== Macaca mulatta GIT1 (GIT ArfGAP 1) ==

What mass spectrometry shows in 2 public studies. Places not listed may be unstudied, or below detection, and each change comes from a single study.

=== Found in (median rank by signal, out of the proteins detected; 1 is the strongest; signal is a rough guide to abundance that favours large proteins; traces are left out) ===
  supramarginal gyrus [no. 840 of 6200 (1 study)]
  frontal pole [no. 1100 of 6000 (1 study)]
  superior temporal gyrus [no. 1200 of 6000 (1 study)]
  hippocampus [no. 1400 of 5800 (1 study)]
  hypothalamus [no. 1900 of 6100 (1 study)]
  entorhinal cortex [no. 880 of 1300 (1 study)]
  adrenal gland [no. 2200 of 7100 (1 study)]
  lung [no. 2300 of 6200 (1 study)]
  fallopian tube [no. 2500 of 6400 (1 study)]
  ileocecum [no. 2800 of 5300 (1 study)]
  ovary [no. 2800 of 4400 (1 study)]
  skin of back [no. 3100 of 5300 (1 study)]
  stomach [no. 3800 of 6600 (1 study)]
  thymus [no. 3900 of 6800 (1 study)]
  pancreas [no. 3500 of 5300 (1 study)]
  kidney [no. 3700 of 5900 (1 study)]
  cecum [no. 3900 of 6500 (1 study)]
  spleen [no. 4300 of 6400 (1 study)]